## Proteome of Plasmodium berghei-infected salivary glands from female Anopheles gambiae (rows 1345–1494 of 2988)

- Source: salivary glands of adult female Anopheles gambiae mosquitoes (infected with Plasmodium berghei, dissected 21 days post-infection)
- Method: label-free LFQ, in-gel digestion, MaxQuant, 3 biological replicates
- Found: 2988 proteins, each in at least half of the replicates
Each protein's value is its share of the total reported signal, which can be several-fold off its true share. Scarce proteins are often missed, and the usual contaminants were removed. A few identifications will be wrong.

Rank,Gene,Name,Matched species,Amount (ppm),Seen in
1345,AGAP011751,Sorting nexin-33,Anopheles gambiae,30,3/3
1346,PBANKA_1137000,bergheilysin,Plasmodium berghei,30,3/3
1347,AGAP001007,unspecified product,Anopheles gambiae,30,3/3
1348,AGAP000626,Vesicle-associated membrane protein-associated protein B,Anopheles gambiae,30,2/3
1349,AGAP003893,C-terminal-binding protein,Anopheles gambiae,30,3/3
1350,AGAP001652,lipase,Anopheles gambiae,30,3/3
1351,PBANKA_1118600,"cell division cycle protein 48 homologue, putative",Plasmodium berghei,30,3/3
1352,AGAP009094,cysteine desulfurase,Anopheles gambiae,30,3/3
1353,AGAP029630,unspecified product,Anopheles gambiae,30,3/3
1354,PBANKA_0833000,profilin,Plasmodium berghei,30,3/3
1355,AGAP003459,nuclear pore complex protein Nup93,Anopheles gambiae,30,3/3
1356,AGAP007396,epsin,Anopheles gambiae,30,3/3
1357,AGAP012292,cytochrome P450,Anopheles gambiae,29,3/3
1358,AGAP001442,Brain protein 16,Anopheles gambiae,29,3/3
1359,AGAP002693,ATP-binding cassette transporter (ABC transporter) family F member 1,Anopheles gambiae,29,3/3
1360,AGAP013167,Sorting and assembly machinery component 50 homolog A,Anopheles gambiae,29,3/3
1361,AGAP029358,unspecified product,Anopheles gambiae,29,3/3
1362,AGAP007206,unspecified product,Anopheles gambiae,29,3/3
1363,AGAP006885,pre-mRNA-processing factor 8,Anopheles gambiae,29,3/3
1364,AGAP006116,"TBC1 domain family, member 8B (with GRAM domain)",Anopheles gambiae,29,3/3
1365,AGAP011789,CLIP-domain serine protease,Anopheles gambiae,29,3/3
1366,AGAP007507,"39S ribosomal protein L48, mitochondrial",Anopheles gambiae,29,3/3
1367,AGAP003865,gamma-tubulin complex component 3,Anopheles gambiae,29,2/3
1368,PBANKA_0505100,"ADP-ribosylation factor 1, putative",Plasmodium berghei,29,3/3
1369,AGAP001527,golgi-specific brefeldin a-resistance factor,Anopheles gambiae,29,3/3
1370,PBANKA_1219300,"heat shock protein 110, putative",Plasmodium berghei,29,3/3
1371,AGAP005118,"28S ribosomal protein S17, mitochondrial",Anopheles gambiae,29,3/3
1372,AGAP002535,serine/threonine-protein phosphatase PGAM5,Anopheles gambiae,29,3/3
1373,AGAP004204,Ras-related protein Rab-4B,Anopheles gambiae,29,3/3
1374,AGAP004502,Serine/threonine-protein phosphatase 2A 55 kDa regulatory subunit B alpha isoform,Anopheles gambiae,29,3/3
1375,AGAP003701,zinc finger protein 593 homolog,Anopheles gambiae,29,3/3
1376,PBANKA_0501400,rhoptry neck protein 12,Plasmodium berghei,28,3/3
1377,AGAP003089,ATP-dependent RNA helicase,Anopheles gambiae,28,3/3
1378,AGAP009288,Derlin-1,Anopheles gambiae,28,3/3
1379,AGAP010590,"39S ribosomal protein L30, mitochondrial",Anopheles gambiae,28,3/3
1380,AGAP006534,unspecified product,Anopheles gambiae,28,3/3
1381,AGAP004842,"ubiquinone biosynthesis protein COQ9, mitochondrial",Anopheles gambiae,28,3/3
1382,AGAP011422,carboxy-terminal domain RNA polymerase II polypeptide A small phosphatase,Anopheles gambiae,28,3/3
1383,AGAP010249,Cation chloride cotransporter,Anopheles gambiae,28,3/3
1384,AGAP004028,intron-binding protein aquarius,Anopheles gambiae,28,3/3
1385,AGAP004151,protein phosphatase 5,Anopheles gambiae,28,3/3
1386,AGAP005865,fumarylacetoacetase,Anopheles gambiae,28,3/3
1387,AGAP002914,galactokinase,Anopheles gambiae,28,3/3
1388,AGAP005864,unspecified product,Anopheles gambiae,28,3/3
1389,PBANKA_0304700,serine repeat antigen 5,Plasmodium berghei,28,3/3
1390,AGAP008813,FMS-like tyrosine kinase 1,Anopheles gambiae,28,3/3
1391,PBANKA_1115300,"glideosome-associated protein 40, putative",Plasmodium berghei,28,3/3
1392,PBANKA_1342500,"conserved Plasmodium protein, unknown function",Plasmodium berghei,28,3/3
1393,AGAP011328,splicing factor 3A subunit 1,Anopheles gambiae,28,3/3
1394,PBANKA_1424300,"NPL domain-containing protein, putative",Plasmodium berghei,28,3/3
1395,PBANKA_1209400,inner membrane complex sub-compartment protein 1,Plasmodium berghei,28,3/3
1396,AGAP011803,"28S ribosomal protein S27, mitochondrial",Anopheles gambiae,27,3/3
1397,AGAP011644,"inositol-1,4,5-trisphosphate 5-phosphatase",Anopheles gambiae,27,3/3
1398,AGAP006205,ribosome biogenesis ATPase,Anopheles gambiae,27,3/3
1399,PBANKA_1123700,"conserved Plasmodium protein, unknown function",Plasmodium berghei,27,3/3
1400,AGAP009104,unspecified product,Anopheles gambiae,27,3/3
1401,AGAP007623,CLIP-associating protein 1/2,Anopheles gambiae,27,3/3
1402,AGAP010587,tetratricopeptide repeat protein 7B,Anopheles gambiae,27,3/3
1403,PBANKA_1423500,"60S ribosomal protein L13-2, putative",Plasmodium berghei,27,3/3
1404,AGAP005020,unspecified product,Anopheles gambiae,27,3/3
1405,AGAP010494,partitioning defective protein 6,Anopheles gambiae,27,3/3
1406,AGAP003810,unspecified product,Anopheles gambiae,27,3/3
1407,AGAP005815,unspecified product,Anopheles gambiae,27,3/3
1408,AGAP005005,unspecified product,Anopheles gambiae,27,3/3
1409,AGAP009142,unspecified product,Anopheles gambiae,27,3/3
1410,AGAP005782,ATPase ASNA1 homolog,Anopheles gambiae,27,3/3
1411,AGAP010842,"methyltransferase C20orf7 homolog, mitochondrial",Anopheles gambiae,27,3/3
1412,AGAP000082,translation initiation factor eIF-2B subunit epsilon,Anopheles gambiae,27,3/3
1413,AGAP008774,unspecified product,Anopheles gambiae,27,3/3
1414,AGAP000723,cytoplasmic dynein 1 light intermediate chain 2,Anopheles gambiae,27,3/3
1415,AGAP005162,unspecified product,Anopheles gambiae,27,3/3
1416,AGAP000147,PDZ-binding kinase,Anopheles gambiae,27,3/3
1417,AGAP000178,splicing factor 3B subunit 1,Anopheles gambiae,27,3/3
1418,AGAP000273,unspecified product,Anopheles gambiae,27,3/3
1419,AGAP012144,endoplasmic reticulum-Golgi intermediate compartment protein 3,Anopheles gambiae,27,3/3
1420,AGAP004912,ATP-dependent RNA helicase DDX5/DBP2,Anopheles gambiae,27,3/3
1421,AGAP009591,formyltetrahydrofolate dehydrogenase,Anopheles gambiae,27,3/3
1422,AGAP007921,sterol carrier protein 2,Anopheles gambiae,27,3/3
1423,AGAP012804,oligoribonuclease,Anopheles gambiae,27,3/3
1424,AGAP010150,cytochrome b5-related,Anopheles gambiae,27,3/3
1425,AGAP013519,U6 snRNA-associated Sm-like protein LSm3,Anopheles gambiae,27,3/3
1426,AGAP008932,WD repeat and FYVE domain-containing protein 2,Anopheles gambiae,27,3/3
1427,AGAP004294,ubiquilin,Anopheles gambiae,27,3/3
1428,AGAP008532,paxillin,Anopheles gambiae,27,3/3
1429,AGAP007128,Ribosome biogenesis protein BOP1 homolog,Anopheles gambiae,27,3/3
1430,AGAP007476,TP53 regulating kinase,Anopheles gambiae,27,3/3
1431,AGAP001923,solute carrier family 38 (sodium-coupled neutral amino acid transporter),Anopheles gambiae,27,3/3
1432,Ctl1,Choline transporter-like 1,Anopheles gambiae,26,3/3
1433,PBANKA_0814200,"elongation factor 1-beta, putative",Plasmodium berghei,26,3/3
1434,AGAP000705,protein DJ-1,Anopheles gambiae,26,3/3
1435,AGAP012445,phosphatidate phosphatase,Anopheles gambiae,26,3/3
1436,AGAP000472,chordin,Anopheles gambiae,26,3/3
1437,AGAP005685,unspecified product,Anopheles gambiae,26,3/3
1438,AGAP005916,ubiquitin-conjugating enzyme E2 M,Anopheles gambiae,26,3/3
1439,AGAP004543,unspecified product,Anopheles gambiae,26,3/3
1440,AGAP027995,unspecified product,Anopheles gambiae,26,3/3
1441,AGAP006017,serine/threonine-protein phosphatase 6 regulatory subunit 3,Anopheles gambiae,26,3/3
1442,AGAP002465,ferritin heavy chain,Anopheles gambiae,26,3/3
1443,AGAP009791,"neprilysin, neutral endopeptidase 1",Anopheles gambiae,26,3/3
1444,AGAP004824,translation initiation factor 5B,Anopheles gambiae,26,3/3
1445,AGAP000035,unspecified product,Anopheles gambiae,26,3/3
1446,AGAP013455,unspecified product,Anopheles gambiae,26,3/3
1447,AGAP013419,unspecified product,Anopheles gambiae,26,3/3
1448,AGAP010536,nucleolar complex protein 2,Anopheles gambiae,26,3/3
1449,AGAP005710,prominin-like protein,Anopheles gambiae,26,3/3
1450,AGAP000699,unspecified product,Anopheles gambiae,26,3/3
1451,AGAP005891,coronin homolog,Anopheles gambiae,26,3/3
1452,AGAP011350,4-nitrophenyl phosphatase,Anopheles gambiae,26,3/3
1453,AGAP001778,unspecified product,Anopheles gambiae,26,3/3
1454,AGAP002056,beta-galactosidase,Anopheles gambiae,26,3/3
1455,AGAP004195,"D-2-hydroxyglutarate dehydrogenase, mitochondrial",Anopheles gambiae,26,3/3
1456,AGAP008516,nicotinate phosphoribosyltransferase,Anopheles gambiae,26,3/3
1457,AGAP003036,histone deacetylase complex subunit SAP18,Anopheles gambiae,26,3/3
1458,PBANKA_1401300,"40S ribosomal protein S7, putative",Plasmodium berghei,26,3/3
1459,AGAP003414,3-hydroxyacyl-CoA dehydrogenase / 3-hydroxy-2-methylbutyryl-CoA dehydrogenase,Anopheles gambiae,26,3/3
1460,AGAP002906,Uncharacterized aarF domain-containing protein kinase 4,Anopheles gambiae,26,3/3
1461,AGAP006656,RNA-binding protein Musashi,Anopheles gambiae,26,3/3
1462,AGAP005644,Neurotactin,Anopheles gambiae,26,3/3
1463,PBANKA_1311300,"inner membrane complex protein, putative",Plasmodium berghei,25,3/3
1464,AGAP011792,CLIP-domain serine protease,Anopheles gambiae,25,3/3
1465,AGAP000861,unspecified product,Anopheles gambiae,25,3/3
1466,AGAP029867,unspecified product,Anopheles gambiae,25,2/3
1467,AGAP001512,glutamate--cysteine ligase catalytic subunit,Anopheles gambiae,25,3/3
1468,AGAP002370,choline O-acetyltransferase,Anopheles gambiae,25,3/3
1469,AGAP001973,26S proteasome alpha 7 subunit,Anopheles gambiae,25,3/3
1470,AGAP009569,syntenin-1 isoform 1,Anopheles gambiae,25,3/3
1471,AGAP004322,pumilio homology domain family member 6,Anopheles gambiae,25,3/3
1472,AGAP000467,lysophospholipid hydrolase,Anopheles gambiae,25,3/3
1473,PBANKA_1019500,"60S ribosomal protein L5, putative",Plasmodium berghei,25,3/3
1474,AGAP002472,DNA damage-binding protein 1,Anopheles gambiae,25,3/3
1475,AGAP004271,phospholipase/carboxylesterase,Anopheles gambiae,25,3/3
1476,PBANKA_1317400,"HSP90 co-chaperone p23, putative",Plasmodium berghei,25,3/3
1477,AGAP007606,unspecified product,Anopheles gambiae,25,3/3
1478,AGAP003722,annexin B10C,Anopheles gambiae,25,3/3
1479,AGAP002607,unspecified product,Anopheles gambiae,25,3/3
1480,AGAP012251,inorganic phosphate cotransporter,Anopheles gambiae,25,3/3
1481,AGAP009074,Atrophin-1 interacting protein 5 (WW domain containing E3 ubiquitin protein li,Anopheles gambiae,25,3/3
1482,AGAP012399,maltase,Anopheles gambiae,25,3/3
1483,AGAP010258,kinesin light chain,Anopheles gambiae,25,3/3
1484,AGAP001032,Interferon-related developmental regulator 1,Anopheles gambiae,25,3/3
1485,AGAP006161,suppressor of G2 allele of SKP1,Anopheles gambiae,25,3/3
1486,AGAP005039,unspecified product,Anopheles gambiae,25,3/3
1487,AGAP002606,26S proteasome 26S non-ATPase subunit N12,Anopheles gambiae,25,3/3
1488,AGAP007926,unspecified product,Anopheles gambiae,25,3/3
1489,AGAP009348,unspecified product,Anopheles gambiae,25,3/3
1490,AGAP004235,elongation factor 1-delta,Anopheles gambiae,25,2/3
1491,AGAP004774,host cell factor,Anopheles gambiae,25,3/3
1492,AGAP012146,phosphatidylserine synthase 1,Anopheles gambiae,25,3/3
1493,PBANKA_1352000,"elongation factor 1-gamma, putative",Plasmodium berghei,25,3/3
1494,AGAP005736,unspecified product,Anopheles gambiae,25,3/3